## Apolipophorins (APZ42_012836) in Daphnia magna

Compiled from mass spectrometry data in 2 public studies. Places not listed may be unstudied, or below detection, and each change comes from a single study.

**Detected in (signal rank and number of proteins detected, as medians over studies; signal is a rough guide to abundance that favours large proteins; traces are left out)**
whole organism	#620 of 2300 (1 study)
whole body	#1700 of 4400 (1 study)
gut	#2000 of 5000 (1 study)